**Uncharacterized protein (PF3D7_0724100) in Plasmodium falciparum [Q8IBL1]**

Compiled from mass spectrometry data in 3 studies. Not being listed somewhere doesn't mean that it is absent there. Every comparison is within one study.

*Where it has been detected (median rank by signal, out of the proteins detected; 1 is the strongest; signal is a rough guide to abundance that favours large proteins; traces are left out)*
gametocytes	rank 1200 of 4300 (1 study)
cultured cells	rank 1600 of 3800 (2 studies, 1400 to 1700)
asexual blood stage (Plasmodium falciparum with Homo sapiens)	rank 3700 of 5900 (1 study)

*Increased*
Plasmodium falciparum parasites in cultured human red blood cells, whole cell lysate; GID2 knockout vs wild type: 1.8-fold (n=5)

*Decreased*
Plasmodium falciparum gametocytes in cultured human red blood cells; GD1 knockout vs wild type, day 5: 2-fold (n=5)